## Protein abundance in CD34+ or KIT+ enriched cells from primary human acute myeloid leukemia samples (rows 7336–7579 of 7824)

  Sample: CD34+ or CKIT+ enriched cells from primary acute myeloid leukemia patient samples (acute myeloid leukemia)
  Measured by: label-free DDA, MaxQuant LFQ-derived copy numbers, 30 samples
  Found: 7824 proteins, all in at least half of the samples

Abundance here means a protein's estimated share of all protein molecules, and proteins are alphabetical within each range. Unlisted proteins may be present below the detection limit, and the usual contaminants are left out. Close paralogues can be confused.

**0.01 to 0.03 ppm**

| gene | accession | protein |
| --- | --- | --- |
| ACVR1 | Q04771 | Activin receptor type-1 |
| ADAT1 | Q9BUB4 | tRNA-specific adenosine deaminase 1 |
| ADAT3 | Q96EY9 | Probable inactive tRNA-specific adenosine deaminase-like protein 3 |
| ADCK5 | Q3MIX3 | Uncharacterized aarF domain-containing protein kinase 5 |
| ADGRG3 | Q86Y34 | Adhesion G protein-coupled receptor G3 |
| ADNP2 | Q6IQ32 | Activity-dependent neuroprotector homeobox protein 2 |
| AGAP1 | Q9UPQ3 | Arf-GAP with GTPase, ANK repeat and PH domain-containing protein 1 |
| ALDH1A3 | P47895 | Retinaldehyde dehydrogenase 3 |
| ANKRD11 | Q6UB99 | Ankyrin repeat domain-containing protein 11 |
| ANKRD33B | A6NCL7 | Ankyrin repeat domain-containing protein 33B |
| APPL2 | Q8NEU8 | DCC-interacting protein 13-beta |
| ARAP2 | Q8WZ64 | Arf-GAP with Rho-GAP domain, ANK repeat and PH domain-containing protein 2 |
| ARHGAP19 | Q14CB8 | Rho GTPase-activating protein 19 |
| ARHGAP32 | A7KAX9 | Rho GTPase-activating protein 32 |
| ARSK | Q6UWY0 | Arylsulfatase K |
| ASTE1 | Q2TB18 | Single-strand DNA endonuclease ASTE1 |
| ATN1 | P54259 | Atrophin-1 |
| ATP13A2 | Q9NQ11 | Polyamine-transporting ATPase 13A2 |
| ATP13A3 | Q9H7F0 | Polyamine-transporting ATPase 13A3 |
| ATXN7 | O15265 | Ataxin-7 |
| BAHCC1 | Q9P281 | BAH and coiled-coil domain-containing protein 1 |
| BARD1 | Q99728 | BRCA1-associated RING domain protein 1 |
| BCORL1 | Q5H9F3 | BCL-6 corepressor-like protein 1 |
| BEND5 | Q7L4P6 | BEN domain-containing protein 5 |
| BMAL2 | Q8WYA1 | Basic helix-loop-helix ARNT-like protein 2 |
| BRCA1 | P38398 | Breast cancer type 1 susceptibility protein |
| BRF2 | Q9HAW0 | Transcription factor IIIB 50 kDa subunit |
| BRIP1 | Q9BX63 | Fanconi anemia group J protein |
| BTBD9 | Q96Q07 | BTB/POZ domain-containing protein 9 |
| BUB1B | O60566 | Mitotic checkpoint serine/threonine-protein kinase BUB1 beta |
| CARD10 | Q9BWT7 | Caspase recruitment domain-containing protein 10 |
| CARMIL1 | Q5VZK9 | F-actin-uncapping protein LRRC16A |
| CBFA2T2 | O43439 | Protein CBFA2T2 |
| CDK17 | Q00537 | Cyclin-dependent kinase 17 |
| CDK5RAP1 | Q96SZ6 | Mitochondrial tRNA methylthiotransferase CDK5RAP1 |
| CENPF | P49454 | Centromere protein F |
| CEP78 | Q5JTW2 | Centrosomal protein of 78 kDa |
| CEP89 | Q96ST8 | Centrosomal protein of 89 kDa |
| CEP95 | Q96GE4 | Centrosomal protein of 95 kDa |
| CES2 | O00748 | Cocaine esterase |
| CHD6 | Q8TD26 | Chromodomain-helicase-DNA-binding protein 6 |
| CKAP2L | Q8IYA6 | Cytoskeleton-associated protein 2-like |
| CLK4 | Q9HAZ1 | Dual specificity protein kinase CLK4 |
| CMTR2 | Q8IYT2 | Cap-specific mRNA (nucleoside-2'-O-)-methyltransferase 2 |
| COL22A1 | Q8NFW1 | Collagen alpha-1(XXII) chain |
| COP1 | Q8NHY2 | E3 ubiquitin-protein ligase COP1 |
| CPA3 | P15088 | Mast cell carboxypeptidase A |
| CROT | Q9UKG9 | Peroxisomal carnitine O-octanoyltransferase |
| CUL9 | Q8IWT3 | Cullin-9 |
| DAAM1 | Q9Y4D1 | Disheveled-associated activator of morphogenesis 1 |
| DDHD1 | Q8NEL9 | Phospholipase DDHD1 |
| DDX11 | Q96FC9 | ATP-dependent DNA helicase DDX11 |
| DENND5A | Q6IQ26 | DENN domain-containing protein 5A |
| DGKQ | P52824 | Diacylglycerol kinase theta |
| DHX32 | Q7L7V1 | Putative pre-mRNA-splicing factor ATP-dependent RNA helicase DHX32 |
| DIAPH3 | Q9NSV4 | Protein diaphanous homolog 3 |
| DNAJC14 | Q6Y2X3 | DnaJ homolog subfamily C member 14 |
| DVL1 | O14640 | Segment polarity protein dishevelled homolog DVL-1 |
| DVL3 | Q92997 | Segment polarity protein dishevelled homolog DVL-3 |
| EDEM1 | Q92611 | ER degradation-enhancing alpha-mannosidase-like protein 1 |
| EMILIN1 | Q9Y6C2 | EMILIN-1 |
| ETV3 | P41162 | ETS translocation variant 3 |
| EVI5L | Q96CN4 | EVI5-like protein |
| EXD3 | Q8N9H8 | Exonuclease mut-7 homolog |
| EZH1 | Q92800 | Histone-lysine N-methyltransferase EZH1 |
| FADS1 | O60427 | Acyl-CoA (8-3)-desaturase |
| FAM193A | P78312 | Protein FAM193A |
| FAM200C | Q8IZ13 | Protein FAM200C |
| FANCG | O15287 | Fanconi anemia group G protein |
| FBRS | Q9HAH7 | Probable fibrosin-1 |
| FBXO21 | O94952 | F-box only protein 21 |
| FBXO44 | Q9H4M3 | F-box only protein 44 |
| FER | P16591 | Tyrosine-protein kinase Fer |
| FIGNL1 | Q6PIW4 | Fidgetin-like protein 1 |
| FOXN3 | O00409 | Forkhead box protein N3 |
| FRY | Q5TBA9 | Protein furry homolog |
| GALNT10 | Q86SR1 | Polypeptide N-acetylgalactosaminyltransferase 10 |
| GALNT4 | Q8N4A0 | Polypeptide N-acetylgalactosaminyltransferase 4 |
| GEN1 | Q17RS7 | Flap endonuclease GEN homolog 1 |
| GGNBP2 | Q9H3C7 | Gametogenetin-binding protein 2 |
| GGT7 | Q9UJ14 | Glutathione hydrolase 7 |
| GLCE | O94923 | D-glucuronyl C5-epimerase |
| GPAM | Q9HCL2 | Glycerol-3-phosphate acyltransferase 1, mitochondrial |
| GPR35 | Q9HC97 | G-protein coupled receptor 35 |
| HACE1 | Q8IYU2 | E3 ubiquitin-protein ligase HACE1 |
| HERC1 | Q15751 | Probable E3 ubiquitin-protein ligase HERC1 |
| HERPUD1 | Q15011 | Homocysteine-responsive endoplasmic reticulum-resident ubiquitin-like domain member 1 protein |
| HMGCR | P04035 | 3-hydroxy-3-methylglutaryl-coenzyme A reductase |
| ICOSLG | O75144 | ICOS ligand |
| IER2 | Q9BTL4 | Immediate early response gene 2 protein |
| IFI44 | Q8TCB0 | Interferon-induced protein 44 |
| IFT46 | Q9NQC8 | Intraflagellar transport protein 46 homolog |
| IFT57 | Q9NWB7 | Intraflagellar transport protein 57 homolog |
| IFT88 | Q13099 | Intraflagellar transport protein 88 homolog |
| IGFLR1 | Q9H665 | IGF-like family receptor 1 |
| IGSF8 | Q969P0 | Immunoglobulin superfamily member 8 |
| INO80D | Q53TQ3 | INO80 complex subunit D |
| IQCB1 | Q15051 | IQ calmodulin-binding motif-containing protein 1 |
| IRF7 | Q92985 | Interferon regulatory factor 7 |
| ITIH2 | P19823 | Inter-alpha-trypsin inhibitor heavy chain H2 |
| KANK1 | Q14678 | KN motif and ankyrin repeat domain-containing protein 1 |
| KIDINS220 | Q9ULH0 | Kinase D-interacting substrate of 220 kDa |
| KIF20A | O95235 | Kinesin-like protein KIF20A |
| KLHDC3 | Q9BQ90 | Kelch domain-containing protein 3 |
| KMT2C | Q8NEZ4 | Histone-lysine N-methyltransferase 2C |
| KMT5C | Q86Y97 | Histone-lysine N-methyltransferase KMT5C |
| LDHAL6B | Q9BYZ2 | L-lactate dehydrogenase A-like 6B |
| LMF1 | Q96S06 | Lipase maturation factor 1 |
| LPIN2 | Q92539 | Phosphatidate phosphatase LPIN2 |
| LRP1 | Q07954 | Prolow-density lipoprotein receptor-related protein 1 |
| MACIR | Q96GV9 | Macrophage immunometabolism regulator |
| MAPK7 | Q13164 | Mitogen-activated protein kinase 7 |
| MAPKAP1 | Q9BPZ7 | Target of rapamycin complex 2 subunit MAPKAP1 |
| MARCHF6 | O60337 | E3 ubiquitin-protein ligase MARCHF6 |
| MAST4 | O15021 | Microtubule-associated serine/threonine-protein kinase 4 |
| MASTL | Q96GX5 | Serine/threonine-protein kinase greatwall |
| MELTF | P08582 | Melanotransferrin |
| MGAT4B | Q9UQ53 | Alpha-1,3-mannosyl-glycoprotein 4-beta-N-acetylglucosaminyltransferase B |
| MRFAP1L2 | B2RBV5 | MORF4 family associated protein 1 like 2 |
| MTCL2 | O94964 | Microtubule cross-linking factor 2 |
| MTSS2 | Q765P7 | Protein MTSS 2 |
| MYB | P10242 | Transcriptional activator Myb |
| MYT1L | Q9UL68 | Myelin transcription factor 1-like protein |
| NAV1 | Q8NEY1 | Neuron navigator 1 |
| NEDD9 | Q14511 | Enhancer of filamentation 1 |
| NEK3 | P51956 | Serine/threonine-protein kinase Nek3 |
| NEK4 | P51957 | Serine/threonine-protein kinase Nek4 |
| NF1 | P21359 | Neurofibromin |
| NHSL3 | Q9P206 | NHS-like protein 3 |
| NIPA2 | Q8N8Q9 | Magnesium transporter NIPA2 |
| NLRC4 | Q9NPP4 | NLR family CARD domain-containing protein 4 |
| NPAT | Q14207 | Protein NPAT |
| NR2C1 | P13056 | Nuclear receptor subfamily 2 group C member 1 |
| NT5E | P21589 | 5'-nucleotidase |
| NTAQ1 | Q96HA8 | Protein N-terminal glutamine amidohydrolase |
| NUFIP1 | Q9UHK0 | FMR1-interacting protein NUFIP1 |
| OBSL1 | O75147 | Obscurin-like protein 1 |
| PAQR4 | Q8N4S7 | Progestin and adipoQ receptor family member 4 |
| PC | P11498 | Pyruvate carboxylase, mitochondrial |
| PHF20 | Q9BVI0 | PHD finger protein 20 |
| PIK3R5 | Q8WYR1 | Phosphoinositide 3-kinase regulatory subunit 5 |
| PKN3 | Q6P5Z2 | Serine/threonine-protein kinase N3 |
| PNPLA7 | Q6ZV29 | Patatin-like phospholipase domain-containing protein 7 |
| POLK | Q9UBT6 | DNA polymerase kappa |
| PPIP5K1 | Q6PFW1 | Inositol hexakisphosphate and diphosphoinositol-pentakisphosphate kinase 1 |
| PRDM1 | O75626 | PR domain zinc finger protein 1 |
| PRKCE | Q02156 | Protein kinase C epsilon type |
| PSEN2 | P49810 | Presenilin-2 |
| PTP4A1 | Q93096 | Protein tyrosine phosphatase type IVA 1 |
| PTPN22 | Q9Y2R2 | Tyrosine-protein phosphatase non-receptor type 22 |
| RAD51B | O15315 | DNA repair protein RAD51 homolog 2 |
| RASGRP1 | O95267 | RAS guanyl-releasing protein 1 |
| RASSF3 | Q86WH2 | Ras association domain-containing protein 3 |
| RBSN | Q9H1K0 | Rabenosyn-5 |
| RECQL4 | O94761 | ATP-dependent DNA helicase Q4 |
| RGP1 | Q92546 | RAB6A-GEF complex partner protein 2 |
| RIN1 | Q13671 | Ras and Rab interactor 1 |
| RNF146 | Q9NTX7 | E3 ubiquitin-protein ligase RNF146 |
| RUSC1 | Q9BVN2 | AP-4 complex accessory subunit RUSC1 |
| SCARF1 | Q14162 | Scavenger receptor class F member 1 |
| SCN11A | Q9UI33 | Sodium channel protein type 11 subunit alpha |
| SCNM1 | Q9BWG6 | Sodium channel modifier 1 |
| SEPTIN4 | O43236 | Septin-4 |
| SETDB2 | Q96T68 | Histone-lysine N-methyltransferase SETDB2 |
| SH3TC1 | Q8TE82 | SH3 domain and tetratricopeptide repeat-containing protein 1 |
| SHQ1 | Q6PI26 | Protein SHQ1 homolog |
| SIPA1L1 | O43166 | Signal-induced proliferation-associated 1-like protein 1 |
| SKA1 | Q96BD8 | SKA complex subunit 1 |
| SLC25A32 | Q9H2D1 | Solute carrier family 25 member 32 |
| SLC36A4 | Q6YBV0 | Neutral amino acid uniporter 4 |
| SLC43A1 | O75387 | Large neutral amino acids transporter small subunit 3 |
| SLC8B1 | Q6J4K2 | Mitochondrial sodium/calcium exchanger protein |
| SNAPC1 | Q16533 | snRNA-activating protein complex subunit 1 |
| SPAG5 | Q96R06 | Sperm-associated antigen 5 |
| SRGAP1 | Q7Z6B7 | SLIT-ROBO Rho GTPase-activating protein 1 |
| ST7 | Q9NRC1 | Suppressor of tumorigenicity 7 protein |
| STARD5 | Q9NSY2 | StAR-related lipid transfer protein 5 |
| STIM2 | Q9P246 | Stromal interaction molecule 2 |
| STRADA | Q7RTN6 | STE20-related kinase adapter protein alpha |
| SYNPO2 | Q9UMS6 | Synaptopodin-2 |
| TAF1B | Q53T94 | TATA box-binding protein-associated factor RNA polymerase I subunit B |
| TATDN2 | Q93075 | 3'-5' RNA nuclease TATDN2 |
| TBC1D25 | Q3MII6 | TBC1 domain family member 25 |
| TCTN3 | Q6NUS6 | Tectonic-3 |
| TFE3 | P19532 | Transcription factor E3 |
| TLR3 | O15455 | Toll-like receptor 3 |
| TMC8 | Q8IU68 | Transmembrane channel-like protein 8 |
| TMEM127 | O75204 | Transmembrane protein 127 |
| TMEM143 | Q96AN5 | Transmembrane protein 143 |
| TMEM234 | Q8WY98 | Transmembrane protein 234 |
| TMEM39A | Q9NV64 | Transmembrane protein 39A |
| TMEM53 | Q6P2H8 | Transmembrane protein 53 |
| TMEM62 | Q0P6H9 | Transmembrane protein 62 |
| TMTC3 | Q6ZXV5 | Protein O-mannosyl-transferase TMTC3 |
| TNFAIP3 | P21580 | Tumor necrosis factor alpha-induced protein 3 |
| TNRC6A | Q8NDV7 | Trinucleotide repeat-containing gene 6A protein |
| TPRN | Q4KMQ1 | Taperin |
| TRAF7 | Q6Q0C0 | E3 ubiquitin-protein ligase TRAF7 |
| TRAM2 | Q15035 | Translocating chain-associated membrane protein 2 |
| TRDMT1 | O14717 | tRNA (cytosine(38)-C(5))-methyltransferase |
| TRIM3 | O75382 | Tripartite motif-containing protein 3 |
| TRIM32 | Q13049 | E3 ubiquitin-protein ligase TRIM32 |
| TTC21B | Q7Z4L5 | Tetratricopeptide repeat protein 21B |
| TTC6 | Q86TZ1 | Tetratricopeptide repeat protein 6 |
| TTK | P33981 | Dual specificity protein kinase TTK |
| TTN | Q8WZ42 | Titin |
| TXNDC11 | Q6PKC3 | Thioredoxin domain-containing protein 11 |
| UACA | Q9BZF9 | Uveal autoantigen with coiled-coil domains and ankyrin repeats |
| UBE2Q2 | Q8WVN8 | Ubiquitin-conjugating enzyme E2 Q2 |
| UBXN2A | P68543 | UBX domain-containing protein 2A |
| ULK1 | O75385 | Serine/threonine-protein kinase ULK1 |
| URGCP | Q8TCY9 | Up-regulator of cell proliferation |
| UVSSA | Q2YD98 | UV-stimulated scaffold protein A |
| VIPR1 | P32241 | Vasoactive intestinal polypeptide receptor 1 |
| VPS13D | Q5THJ4 | Intermembrane lipid transfer protein VPS13D |
| VWA5B2 | Q8N398 | von Willebrand factor A domain-containing protein 5B2 |
| ZBTB7B | O15156 | Zinc finger and BTB domain-containing protein 7B |
| ZC3H12D | A2A288 | Probable ribonuclease ZC3H12D |
| ZC3H3 | Q8IXZ2 | Zinc finger CCCH domain-containing protein 3 |
| ZC3H6 | P61129 | Zinc finger CCCH domain-containing protein 6 |
| ZEB1 | P37275 | Zinc finger E-box-binding homeobox 1 |
| ZFHX3 | Q15911 | Zinc finger homeobox protein 3 |
| ZFYVE27 | Q5T4F4 | Protrudin |
| ZHX3 | Q9H4I2 | Zinc fingers and homeoboxes protein 3 |
| ZKSCAN3 | Q9BRR0 | Zinc finger protein with KRAB and SCAN domains 3 |
| ZNF106 | Q9H2Y7 | Zinc finger protein 106 |
| ZNF141 | Q15928 | Zinc finger protein 141 |
| ZNF189 | O75820 | Zinc finger protein 189 |
| ZNF217 | O75362 | Zinc finger protein 217 |
| ZNF3 | P17036 | Zinc finger protein 3 |
| ZNF304 | Q9HCX3 | Zinc finger protein 304 |
| ZNF407 | Q9C0G0 | Zinc finger protein 407 |
| ZNF410 | Q86VK4 | Zinc finger protein 410 |
| ZNF417 | Q8TAU3 | Zinc finger protein 417 |
| ZNF439 | Q8NDP4 | Zinc finger protein 439 |
| ZNF445 | P59923 | Zinc finger protein 445 |
| ZNF48 | Q96MX3 | Zinc finger protein 48 |
| ZNF521 | Q96K83 | Zinc finger protein 521 |
| ZNF564 | Q8TBZ8 | Zinc finger protein 564 |
| ZNF568 | Q3ZCX4 | Zinc finger protein 568 |
| ZNF639 | Q9UID6 | Zinc finger protein 639 |
| ZNF652 | Q9Y2D9 | Zinc finger protein 652 |
| ZNF792 | Q3KQV3 | Zinc finger protein 792 |
| ZNF804B | A4D1E1 | Zinc finger protein 804B |